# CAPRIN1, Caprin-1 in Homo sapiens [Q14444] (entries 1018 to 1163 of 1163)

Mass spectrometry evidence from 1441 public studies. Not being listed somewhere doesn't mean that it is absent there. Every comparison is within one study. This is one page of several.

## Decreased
MRPS31 knockout vs wild type, in human HEK293 cells: 2.6x (n=4)
DMAC1 knockout vs wild type, in human HEK293T cells: 3x (n=3)
TIMMDC1 knockout vs wild type, in human HEK293T cells: 1.5x (n=3)
14 days on 2D polystyrene vs day 0, in CD34-positive hematopoietic stem cells from mobilized peripheral blood of healthy donors, expanded in vitro: 1.8x (n=4)
14 days on 3D PDMS scaffolds vs day 0, in CD34-positive hematopoietic stem cells from mobilized peripheral blood of healthy donors, expanded in vitro: 1.9x (n=4)
day 11 vs day 7 of culture, in human hematopoietic stem cells cultured ex vivo: 1.9x (n=4)
10 µM tebufenpyrad vs DMSO control, 24 h, in differentiated human HepaRG liver cells: 1.6x (n=3)
day 12 of hepatogenic differentiation vs day 0 undifferentiated, in human induced pluripotent stem cells undergoing hepatogenic differentiation: 3.3x (n=4)
day 12 of HC3X differentiation vs day 0 undifferentiated, in human induced pluripotent stem cells undergoing hepatogenic differentiation: 3.2x (n=4)
day 20 of HC3X differentiation vs day 0 undifferentiated, in human induced pluripotent stem cells undergoing hepatogenic differentiation: 2.7x (n=4)
MVA infection (18 h) vs mock-infected, in human HFFF-TERT telomerase-immortalised foreskin fibroblasts: 1.4x (n=2)
MVA infection with cytosine arabinoside (18 h) vs mock-infected, in human HFFF-TERT telomerase-immortalised foreskin fibroblasts: 1.4x (n=2)
Torin2 (24 h) vs DMSO, in human HMC3 microglial cells: 1.6x (n=3)
PHD2 and GSTP1 double knockout vs control, in human HT29 colorectal cancer cells: 1.6x (n=3)
ionizing radiation-induced senescence vs proliferating cells, in human hTERT RPE-1 retinal pigment epithelial cells: 1.9x (n=4)
poliovirus (3 h) vs mock, in polysomes isolated from human Huh7 cells: 2.9x (n=3)
poliovirus (4 h) vs mock, in polysomes isolated from human Huh7 cells: 8.6x (n=3)
day 7 vs day 0 of differentiation, in human imBMEP-A immortalized bone marrow erythroid progenitor cells: 2.2x (n=8)
Inflachromene (5 days) vs untreated, in proliferative early-passage human IMR90 lung fibroblasts: 1.7x (n=3)
induced hepatocytes vs iPSCs, both control, in induced hepatocytes differentiated from human iPSCs in culture vs human induced pluripotent stem cells: 2.6x (n=5)
Ngn2-induced neurons (18 days) vs hiPSCs, in human hiPSC-derived Ngn2-induced neurons vs human hiPSCs: 2.9x (n=2)
differentiation time point 10 vs time point 1, in human iPSC-derived NGN2-induced glutamatergic neurons: 2.3x (n=2)
day 2 vs day 0 of neuronal differentiation, in H9 human embryonic stem cells differentiating into induced neurons by NGN2 induction: 1.5x (n=2)
day 4 vs day 0 of neuronal differentiation, in H9 human embryonic stem cells differentiating into induced neurons by NGN2 induction: 1.9x (n=2)
day 6 vs day 0 of neuronal differentiation, in H9 human embryonic stem cells differentiating into induced neurons by NGN2 induction: 1.9x (n=2)
day 8 vs day 0 of neuronal differentiation, in H9 human embryonic stem cells differentiating into induced neurons by NGN2 induction: 1.9x (n=2); this study has 2 more such comparisons
day 40 neurons vs undifferentiated iPSCs, in human iPSC-derived NGN2-induced glial-free excitatory neurons (igNeurons) differentiated from iPSCs: 2.9x (n=3)
day 7 of neuronal induction vs undifferentiated iPSCs, in human iPSC-derived cells carrying doxycycline-inducible NGN2, cultured feeder-free: 2.1x (n=3)
day 14 of neuronal induction vs undifferentiated iPSCs, in human iPSC-derived cells carrying doxycycline-inducible NGN2, cultured feeder-free: 3.2x (n=3)
day 60 vs day 5 of maturation, wild type, in human iPSC-derived cardiomyocytes: 2.4x (n=3)
day 17 of differentiation vs day 0, in human induced pluripotent stem cells differentiated into keratinocytes in culture: 1.7x (n=5)
day 3 of neuronal differentiation vs undifferentiated iPSCs, in human KOLF2.1J iPSCs differentiated into neurons in culture: 1.6x (n=5)
day 7 of neuronal differentiation vs undifferentiated iPSCs, in human KOLF2.1J iPSCs differentiated into neurons in culture: 1.8x (n=5)
day 10 of neuronal differentiation vs undifferentiated iPSCs, in human KOLF2.1J iPSCs differentiated into neurons in culture: 1.7x (n=5)
day 14 of neuronal differentiation vs undifferentiated iPSCs, in human KOLF2.1J iPSCs differentiated into neurons in culture: 2.1x (n=5); this study has 2 more such comparisons
day 5 vs day 0 of doxycycline-induced NGN3 differentiation, in human NGN3-inducible iPSC-derived neurons (NGN3m line) differentiated in culture: 1.9x (n=3)
day 4 of differentiation vs day 0 iPSCs, in human Ff-I01 iPSCs differentiated into hepatocyte-like cells in 2D culture: 2.2x (n=2)
day 7 of differentiation vs day 0 iPSCs, in human Ff-I01 iPSCs differentiated into hepatocyte-like cells in 2D culture: 3.1x (n=3)
day 9 of differentiation vs day 0 iPSCs, in human Ff-I01 iPSCs differentiated into hepatocyte-like cells in 2D culture: 2.2x (n=3)
day 11 of differentiation vs day 0 iPSCs, in human Ff-I01 iPSCs differentiated into hepatocyte-like cells in 2D culture: 2.2x (n=3); this study has 3 more such comparisons
pitavastatin (24 h) vs DMSO, in BRAF-inhibitor resistant cells, in human K029A melanoma cells: 1.3x (n=3)
PMA vs untreated, in SNORD127-inactivated cells, in human K562 cells with SNORD127 gene inactivated: 2x (n=3)
PMA vs untreated, in SNORD98-inactivated cells, in human K562 cells with SNORD98 gene inactivated: 1.7x (n=4)
PMA vs untreated, in SNORD91A-inactivated cells, in human K562 cells with SNORD91A gene inactivated: 2x (n=4)
ATP6V1E1 knockdown vs non-targeting control, in lysosomes isolated by Lyso-IP from human K562 CRISPRi cells (total lysosomal extract): 1.6x (n=3)
imatinib vs untreated in K562, in human K562 chronic myeloid leukemia cells and their imatinib-resistant derivative ImR: 1.5x (n=4)
differentiation day 1 (24 h) vs proliferating myoblasts (day -1), in immortalized human KM155C25 skeletal muscle satellite cells: 1.8x (n=3)
differentiation day 2 (48 h) vs proliferating myoblasts (day -1), in immortalized human KM155C25 skeletal muscle satellite cells: 1.7x (n=3)
differentiation day 3 (72 h) vs proliferating myoblasts (day -1), in immortalized human KM155C25 skeletal muscle satellite cells: 1.8x (n=3)
differentiation day 4 (96 h) vs proliferating myoblasts (day -1), in immortalized human KM155C25 skeletal muscle satellite cells: 1.9x (n=3)
compound T (48 h) vs DMSO, in human LNCaP cells: 2.2x (n=3)
day 15 of differentiation vs day 0, wild type, in human LUHMES cells differentiated towards neurons in culture: 1.7x (n=3)
STARD7 shRNA knockdown vs control shRNA, in human MCF7 breast cancer cells: 2.3x (n=3)
CD44 siRNA knockdown vs control, in human MDA-MB-231 breast cancer cells: 1.4x (n=3)
palbociclib (7 days) vs DMSO, in serum-containing medium, in human MDA-MB-231 breast cancer cells: 2x (n=2)
palbociclib (7 days) vs DMSO, serum-free medium for the last 24 h, in human MDA-MB-231 breast cancer cells: 1.6x (n=3)
Melbourne Medium vs conventional DMEM, both in 2D culture, in human MDA-MB-231 breast cancer cells: 1.7x (n=4)
formalin-fixed paraffin-embedded vs fresh frozen preservation, in WHO grade I meningioma tumour tissue from patients: 1.6x (n=8)
day 2 vs day 0 of adipogenic induction, no inhibitor, in human mesenchymal stem cells during induced adipogenic differentiation: 1.8x (n=3)
TA shRNA knockdown vs wild type (10 days), in human MKL-1 Merkel cell carcinoma cells: 1.7x (n=3)
YKL-06-102 (24 h) vs DMSO, in human MM.1S multiple myeloma cells: 1.3x (n=2)
dexamethasone plus spironolactone 10 µM vs solvent control, in human MM1.S multiple myeloma cells: 1.5x (n=4)
100 nM crenolanib vs DMSO control, in human MOLM-14 acute myeloid leukemia cells: 1.8x (n=3)
crenolanib plus HPI-1 combination vs DMSO control, in human MOLM-14 acute myeloid leukemia cells: 1.7x (n=3)
100 nM crenolanib vs DMSO control, in extracellular vesicles secreted by human MOLM-14 acute myeloid leukemia cells: 1.7x (n=3)
10 nM crenolanib plus 50 nM HPI-1 vs DMSO control, in extracellular vesicles secreted by human MOLM-14 acute myeloid leukemia cells: 1.5x (n=3)
differentiation time point 10 vs time point 1, in human iPSC-derived patterned motor neurons: 2.2x (n=2)
day 10 vs day 1 of differentiation, with IGF1, in primary human myotubes differentiated in culture from skeletal muscle myoblasts in serum-free medium: 1.5x (n=4)
ALKAL2 with lorlatinib vs ALKAL2 alone, 24 h, in human NB1 neuroblastoma cells: 1.4x (n=2)
BCL2 inhibitor (72 h) vs DMSO, in human high-grade serous ovarian cancer cells: 1.6x (n=3)
day 59 duct-like organoids vs day 13 pancreatic progenitors, in pancreatic cells differentiated in vitro from human embryonic stem cell line HUES8: 1.3x (n=3)
5 uM brequinar (24 h) vs DMSO, in human PaTu-8902 pancreatic cancer cells: 1.6x (n=3)
500 nM brequinar (7 days) vs DMSO, in human PaTu-8902 pancreatic cancer cells: 1.8x (n=3)
5 uM brequinar (7 days) vs DMSO, in human PaTu-8902 pancreatic cancer cells: 2.1x (n=3)
5 uM brequinar (24 h) vs DMSO, in human PaTu-8988T pancreatic cancer cells: 1.5x (n=3)
compound T (48 h) vs DMSO, in human PC3 cells: 1.8x (n=3)
day 3 vs day 0 of neuronal induction, 2D culture, in human ReNcell neural stem cells differentiated into neurons: 1.8x (n=2)
day 8 vs day 0 of neuronal induction, 2D culture, in human ReNcell neural stem cells differentiated into neurons: 1.8x (n=2)
day 18 vs day 0 of neuronal induction, 2D culture, in human ReNcell neural stem cells differentiated into neurons: 1.9x (n=2)
day 3 vs day 0 of neuronal induction, 3D culture, in human ReNcell neural stem cells differentiated into neurons: 1.5x (n=2); this study has 2 more such comparisons
palbociclib 6 days vs 2 days, in human RPE1 cells arrested in G1 with palbociclib: 1.3x (n=3)
KSFM vs MEM culture medium in RWPE-1 cells, in human RWPE-1 benign prostate epithelial cells: 1.7x (n=3)
10 µM TBBPA vs DMSO (8 days), in in vitro differentiated human SGBS adipocytes: 1.9x (n=4)
retinoic acid in 10% FBS for 6 days vs undifferentiated, in human SH-SY5Y neuroblastoma cells: 2x (n=3)
retinoic acid then retinoic acid plus TPA in 10% FBS for 6 days vs undifferentiated, in human SH-SY5Y neuroblastoma cells: 1.8x (n=3)
retinoic acid in 3% FBS for 6 days vs undifferentiated, in human SH-SY5Y neuroblastoma cells: 1.8x (n=3)
retinoic acid then retinoic acid plus TPA in 3% FBS for 6 days vs undifferentiated, in human SH-SY5Y neuroblastoma cells: 1.6x (n=3)
differentiation for 10 days vs undifferentiated, wild type, in human SH-SY5Y neuroblastoma cells: 1.6x (n=3)
periprosthetic joint infection vs non-infectious arthroplasty failure, in sonicate fluid from arthroplasty components removed at revision surgery from people: 1.6x (n=24)
8 days vs 0 min of differentiation, in human pluripotent stem cells differentiating into cerebral organoids: 1.3x (n=4)
FB23-2 (8 µM, 24 h) vs DMSO, in patient-derived SU-DIPGXIII diffuse midline glioma cells: 1.5x (n=3)
hypoxia vs normoxia, both at pH 6.4, in human SW1222 colorectal cancer cells: 1.8x (n=3)
oxaliplatin vs untreated, both with scramble siRNA, in human SW620 colorectal cancer cells: 2.4x (n=3)
oxaliplatin vs untreated, both with OGT knockdown, in human SW620 colorectal cancer cells: 3.3x (n=3)
SW620 vs SW480 cells, in human SW620 colorectal adenocarcinoma cells vs human SW480 colorectal adenocarcinoma cells: 1.4x (n=3)
20 nm ammonium gold nanoparticles (15 µg/mL, 24 h) vs untreated, in undifferentiated human THP-1 monocytic cells: 2.2x (n=3)
MVA infection (12 h) vs mock-infected (12 h), in PMA-differentiated human THP-1 macrophages: 1.4x (n=2)
MVA infection with cytosine arabinoside (12 h) vs mock-infected (12 h), in PMA-differentiated human THP-1 macrophages: 1.4x (n=2)
PMA-differentiated M0 macrophages vs undifferentiated THP-1 monocytes, in PMA-differentiated human THP-1 macrophages vs human THP-1 cells: 2.2x (n=3)
lytic reactivation vs latent, both UV-crosslinked, in XRNAX interphase extracts from KSHV-infected human TREx-BCBL1-RTA cells: 3.8x (n=2)
DON vs untreated, in human U1 promonocytic cells latently infected with HIV-1: 1.5x (n=3)
DON plus prostratin vs untreated, in human U1 promonocytic cells latently infected with HIV-1: 1.6x (n=3)
DON vs untreated, in human U937 promonocytic cells: 1.6x (n=3)
DON plus prostratin vs untreated, in human U937 promonocytic cells: 1.7x (n=3)
reconditioning with whole blood vs decellularized, in tissue-engineered human veins: 1.5x (n=15)
100 mM ethanol for 48 h vs untreated, in human VL-17A cells (HepG2 derivative overexpressing alcohol dehydrogenase and CYP2E1): 1.5x (n=5)
TA shRNA knockdown vs no knockdown, both with doxycycline for 9 days, in human WaGa Merkel cell carcinoma cells: 1.6x (n=3)
aging vs control, in human WI-38 fibroblast cells: 1.9x

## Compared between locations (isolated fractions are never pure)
late vs early endosomes, infected without amphotericin B, in Homo sapiens A549 cells: 1.6x lower (n=3)
primary adipocytes vs stromal vascular fraction, in Homo sapiens: 1.6x lower (n=7)
anion exchange early peak vs protein extract, in guanidine-HCl extracts of thoracic aortic aneurysm tissue from patients: 36x higher (n=3)
anion exchange late peak vs early peak, in guanidine-HCl extracts of thoracic aortic aneurysm tissue from patients: 9.1x lower (n=3)
immune-enriched vs tumor-enriched cellular neighborhood, in archival FFPE triple-negative breast cancer tissue, laser-microdissected cellular neighborhoods: 1.8x lower (n=4)
nucleus vs cytoplasm in mock-infected cells, in Homo sapiens cultured cells: 3.4x higher (n=4)
exomeres vs extracellular vesicle pellet, 2D culture, in conditioned medium of human DiFi colorectal cancer cells: 6.2x higher (n=3)
supermeres vs extracellular vesicle pellet, 2D culture, in conditioned medium of human DiFi colorectal cancer cells: 11x higher (n=3)
supermeres vs extracellular vesicle pellet, 3D culture, in conditioned medium of human DiFi colorectal cancer cells: 2.4x higher (n=3)
fibroblasts vs iPSCs, in Homo sapiens: 1.3x lower (n=3)
plasma membrane vs crude membrane in hCMEC/D3 cells, in Homo sapiens hCMEC/D3 cells: 2x lower (n=3)
nuclear fraction vs cytoplasmic fraction, in Homo sapiens HEK293F cells: 3.2x lower (n=4)
microsomes vs cell lysate, in human HEK293T cells expressing cleavable epitope-tagged REEP5: 1.4x lower (n=3)
microsomes vs cell lysate, in human HEK293T cells expressing cleavable epitope-tagged SEC61b: 1.4x lower (n=3)
HT-29 cells vs iPSCs, in Homo sapiens: 1.3x higher (n=3)
hiPS cells vs HEK293 cells, both carrying inducible KRAB-dCas9, in Homo sapiens: 1.8x higher (n=3)
neurites vs somata, wild-type ZNF804A, in Homo sapiens iPSC-derived cortical neurons: 1.5x lower (n=5)
liver sinusoidal endothelial cells vs hepatocytes, in Homo sapiens: 2.5x higher (n=3)
low-density vs normal-density neutrophils, both from G-CSF-treated donors, in Homo sapiens: 4.2x higher (n=6)
low-density vs normal-density neutrophils, both after surgery, in Homo sapiens: 7x higher (n=4)
hSYN1::dTomato+ neurons vs SOX2::EGFP+ progenitors at day 40, in Homo sapiens: 1.5x higher (n=3)
stroma vs tumor epithelium, in Homo sapiens: 1.5x lower (n=15)
PC3 vs 22RV1 cells, both vehicle controls in full medium, in Homo sapiens: 1.9x lower (n=2)
small membrane-bound remnants vs cell lysate, in human SW480 colorectal cancer cells: 11x lower (n=3)
small membrane-bound remnants vs cell lysate, in human SW620 colorectal cancer cells: 8.4x lower (n=3)
extruded nanovesicles vs whole cell lysate, in Homo sapiens trophectoderm stem cells: 3.4x lower (n=5)
extracellular vesicles vs whole cell lysate, in Homo sapiens trophectoderm stem cells: 2.8x lower (n=6)

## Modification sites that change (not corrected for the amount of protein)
K74 ubiquitination (GlyGly-Lys) (Q14444): SARS-CoV-2 infection (24 h) vs mock, in human A549-ACE2 cells: 1.7x higher (n=4)
S10 phosphorylation (Q14444): vvDD-IL2 vaccinia virus infection vs mock, in human PANC-1 pancreatic carcinoma cells: 2.8x higher (n=4)
S3 phosphorylation (Q14444): vvDD-IL2 vaccinia virus infection vs mock, in human PANC-1 pancreatic carcinoma cells: 1.8x higher (n=4)
S39 phosphorylation (Q14444): vvDD-IL2 vaccinia virus infection vs mock, in human PANC-1 pancreatic carcinoma cells: 1.5x higher (n=4)
S6 phosphorylation (Q14444): vvDD-IL2 vaccinia virus infection vs mock, in human PANC-1 pancreatic carcinoma cells: 3.5x higher (n=4)
S654 phosphorylation (Q14444): 10% serum (10 min) vs untreated, in human HaCaT cells: 280x higher (n=4)
S8 phosphorylation (Q14444): vvDD-IL2 vaccinia virus infection vs mock, in human PANC-1 pancreatic carcinoma cells: 2.3x higher (n=4)
T306 phosphorylation (Q14444): monkeypox virus infection (24 h) vs mock, in human foreskin fibroblast HFF-1 cells: quantified only in MPXV 24 h (n=5)
T306 phosphorylation (Q14444): vvDD-IL2 vaccinia virus infection vs mock, in human PANC-1 pancreatic carcinoma cells: 2.2x higher (n=4)
T646 phosphorylation (Q14444): 10% serum (10 min) vs untreated, in human HaCaT cells: 1.8x higher (n=4)
Y670 phosphotyrosine (Q14444): pirtobrutinib vs DMSO in BTK L528W cells, in human TMD8 lymphoma cells expressing BTK: 1.5x lower (n=3)